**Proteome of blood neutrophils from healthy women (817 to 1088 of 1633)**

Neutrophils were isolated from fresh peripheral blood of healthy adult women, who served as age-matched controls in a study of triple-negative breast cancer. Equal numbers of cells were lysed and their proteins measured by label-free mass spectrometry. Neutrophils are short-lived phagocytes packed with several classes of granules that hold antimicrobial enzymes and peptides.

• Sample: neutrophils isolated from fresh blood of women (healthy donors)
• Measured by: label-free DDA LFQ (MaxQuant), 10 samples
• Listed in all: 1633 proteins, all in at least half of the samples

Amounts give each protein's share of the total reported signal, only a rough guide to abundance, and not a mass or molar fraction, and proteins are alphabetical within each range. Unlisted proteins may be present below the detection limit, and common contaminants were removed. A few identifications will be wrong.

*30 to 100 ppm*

| Gene name | Protein id |
| --- | --- |
| ABHD14B | Q96IU4 |
| ABI1 | Q8IZP0 |
| ACAA1 | P09110 |
| ACADVL | P49748 |
| ACAT1 | P24752 |
| ACOX1 | Q15067 |
| ACP1 | P24666 |
| ADAM10 | O14672 |
| ADAM8 | P78325 |
| ADD1 | P35611 |
| ADISSP | Q9GZN8 |
| AGL | P35573 |
| AHCYL1/AHCYL2 | O43865 |
| AKR1A1 | P14550 |
| ALDH2 | P05091 |
| ALDH9A1 | P49189 |
| ALPL | P05186 |
| ANKRD13A | Q8IZ07 |
| ANKRD44 | Q8N8A2 |
| ANXA2/ANXA2P2 | P07355 |
| AP3B1 | O00203 |
| AP3S1 | Q92572 |
| APOE | P02649 |
| ARAP1 | Q96P48 |
| ARHGAP30 | Q7Z6I6 |
| ARHGEF2 | Q92974 |
| ARHGEF6 | Q15052 |
| ARMT1 | Q9H993 |
| ASL | P04424 |
| ATG3 | Q9NT62 |
| ATG7 | O95352 |
| ATP1A1/ATP1A3 | P05023 |
| ATP5PB | P24539 |
| ATP6V0D1 | P61421 |
| ATP6V1C1 | P21283 |
| ATP6V1H | Q9UI12 |
| BAX | Q07812 |
| BLMH | Q13867 |
| BPNT1 | O95861 |
| BRI3BP | Q8WY22 |
| BROX | Q5VW32 |
| BSG | P35613 |
| BTK | Q06187 |
| C4B/C4A | P0C0L5 |
| C4BPA | P04003 |
| CACYBP | Q9HB71 |
| CAMK2G/CAMK2B | Q13555 |
| CAND1 | Q86VP6 |
| CBFB | Q13951 |
| CELF2 | O95319 |
| CHMP2A | O43633 |
| CHMP4B | Q9H444 |
| CHP1 | Q99653 |
| CKAP4 | Q07065 |
| CLINT1 | Q14677 |
| CLTB | P09497 |
| CMPK1 | P30085 |
| CNDP2 | Q96KP4 |
| CNPY2 | Q9Y2B0 |
| CNPY3 | Q9BT09 |
| COPG1 | Q9Y678 |
| COPS4 | Q9BT78 |
| COX5B | P10606 |
| CR1 | P17927 |
| CRKL | P46109 |
| CSK | P41240 |
| CTBS | Q01459 |
| CTSH | P09668 |
| CXCR1 | P25024 |
| DCPS | Q96C86 |
| DDOST | P39656 |
| DDX1 | Q92499 |
| DECR1 | Q16698 |
| DIAPH2 | O60879 |
| DNAJA1 | P31689 |
| DNAJA2 | O60884 |
| DNAJC7 | Q99615 |
| DNAJC9 | Q8WXX5 |
| DOCK8 | Q8NF50 |
| DYNC1I2 | Q13409 |
| ECH1 | Q13011 |
| EDF1 | O60869 |
| EEF1D | P29692 |
| EIF1AX/EIF1AY | P47813 |
| EIF2S1 | P05198 |
| EIF3A | Q14152 |
| EIF3C/EIF3CL | Q99613 |
| EIF3I | Q13347 |
| EIF4A2 | Q14240 |
| EIF4A3 | P38919 |
| EML2 | O95834 |
| EPRS1 | P07814 |
| ESYT2 | A0FGR8 |
| ETHE1 | O95571 |
| EWSR1 | Q01844 |
| FGD3 | Q5JSP0 |
| FKBP15 | Q5T1M5 |
| FN3KRP | Q9HA64 |
| FTH1 | P02794 |
| GFUS | Q13630 |
| GGCT | O75223 |
| GLG1 | Q92896 |
| GLOD4 | Q9HC38 |
| GLRX | P35754 |
| GM2A | P17900 |
| GMIP | Q9P107 |
| GNB4 | Q9HAV0 |
| GNS | P15586 |
| GOT1 | P17174 |
| GOT2 | P00505 |
| GPD2 | P43304 |
| GPR84 | Q9NQS5 |
| GPX4 | P36969 |
| GRHPR | Q9UBQ7 |
| GRIPAP1 | Q4V328 |
| GSTK1 | Q9Y2Q3 |
| HEXA | P06865 |
| HLA-E | P13747 |
| HMGB3 | O15347 |
| HPR | P00739 |
| HSD17B10 | Q99714 |
| HSD17B4 | P51659 |
| HSPA9 | P38646 |
| HTATIP2 | Q9BUP3 |
| IARS1 | P41252 |
| IFI16 | Q16666 |
| IGF2R | P11717 |
| IL18 | Q14116 |
| IMMT | Q16891 |
| IMPA1 | P29218 |
| IPO5 | O00410 |
| ITGAL | P20701 |
| ITGAX | P20702 |
| ITIH2 | P19823 |
| KARS1 | Q15046 |
| KBTBD11 | O94819 |
| KCTD12 | Q96CX2 |
| KLC1 | Q07866 |
| KNG1 | P01042 |
| LAP3 | P28838 |
| LMAN1 | P49257 |
| LPGAT1 | Q92604 |
| LRRC59 | Q96AG4 |
| LRRFIP1 | Q32MZ4 |
| LSM6 | P62312 |
| LUC7L2 | Q9Y383 |
| LXN | Q9BS40 |
| LYPLA1 | O75608 |
| MAGOH/MAGOHB | P61326 |
| MAP2K2 | P36507 |
| MATR3 | P43243 |
| MBOAT7 | Q96N66 |
| MCU | Q8NE86 |
| MICAL1 | Q8TDZ2 |
| MOB1A/MOB1B | Q9H8S9 |
| MTCH2 | Q9Y6C9 |
| NADK | O95544 |
| NANS | Q9NR45 |
| NIBAN1 | Q9BZQ8 |
| NIT2 | Q9NQR4 |
| NMI | Q13287 |
| NNT | Q13423 |
| NSFL1C | Q9UNZ2 |
| NUDT21 | O43809 |
| NUDT3 | O95989 |
| NUMB | P49757 |
| OSBPL8 | Q9BZF1 |
| PGLS | O95336 |
| PIK3R1 | P27986 |
| PITHD1 | Q9GZP4 |
| PLCB2 | Q00722 |
| PML | P29590 |
| PPP2R5A | Q15172 |
| PRAM1 | Q96QH2 |
| PREB | Q9HCU5 |
| PRPF40A | O75400 |
| PSMB2 | P49721 |
| PSMB6 | P28072 |
| PSMC1 | P62191 |
| PSMC4 | P43686 |
| PSMC5 | P62195 |
| PSMC6 | P62333 |
| PSMD11 | O00231 |
| PSMD12 | O00232 |
| PSMD6 | Q15008 |
| PSTPIP2 | Q9H939 |
| PTK2B | Q14289 |
| QDPR | P09417 |
| RAB18 | Q9NP72 |
| RAB35 | Q15286 |
| RAB43 | Q86YS6 |
| RACK1 | P63244 |
| RAD50 | Q92878 |
| RASAL3 | Q86YV0 |
| RBP7 | Q96R05 |
| RELA | Q04206 |
| RIPOR2 | Q9Y4F9 |
| RO60 | P10155 |
| RPA1 | P27694 |
| RPL10A | P62906 |
| RPL11 | P62913 |
| RPL21 | P46778 |
| RPL22 | P35268 |
| RPL35 | P42766 |
| RPL6 | Q02878 |
| RPL7 | P18124 |
| RPLP0P6/RPLP0 | Q8NHW5 |
| RPS14 | P62263 |
| RPS2 | P15880 |
| RPS25 | P62851 |
| RPS6 | P62753 |
| RPS6KA3 | P51812 |
| RPSA | P08865 |
| RRAGC/RRAGD | Q9HB90 |
| RSU1 | Q15404 |
| RTCB | Q9Y3I0 |
| SCP2 | P22307 |
| SDCBP | O00560 |
| SEC13 | P55735 |
| SEC23A | Q15436 |
| SEC31A | O94979 |
| SEPTIN2 | Q15019 |
| SF3B3 | Q15393 |
| SFXN1 | Q9H9B4 |
| SLC15A4 | Q8N697 |
| SLC16A3 | O15427 |
| SLCO4C1 | Q6ZQN7 |
| SMAP2 | Q8WU79 |
| SMARCC2 | Q8TAQ2 |
| SMS | P52788 |
| SNRNP70 | P08621 |
| SNX1 | Q13596 |
| SPCS2 | Q15005 |
| SPNS3 | Q6ZMD2 |
| SRI | P30626 |
| SRRT | Q9BXP5 |
| SSB | P05455 |
| STEAP4 | Q687X5 |
| STIM1 | Q13586 |
| STRN | O43815 |
| SULT1B1 | O43704 |
| SUMO1 | P63165 |
| SWAP70 | Q9UH65 |
| SYNCRIP | O60506 |
| TAOK3 | Q9H2K8 |
| TCN1 | P20061 |
| TECR | Q9NZ01 |
| THYN1 | Q9P016 |
| TMEM43 | Q9BTV4 |
| TMOD3 | Q9NYL9 |
| TMPO | P42167 |
| TPM4 | P67936 |
| TPR | P12270 |
| TRIM25 | Q14258 |
| TSG101 | Q99816 |
| TXNL1 | O43396 |
| TYMP | P19971 |
| UBA6 | A0AVT1 |
| UBE2M | P61081 |
| UBLCP1 | Q8WVY7 |
| UCHL3 | P15374 |
| UGGT1 | Q9NYU2 |
| UQCRC2 | P22695 |
| USO1 | O60763 |
| USP15 | Q9Y4E8 |
| VAPA | Q9P0L0 |
| VNN1 | O95497 |
| VPS26B | Q4G0F5 |
| VRK1 | Q99986 |
| VTA1 | Q9NP79 |
| WBP2 | Q969T9 |
| WDFY1 | Q8IWB7 |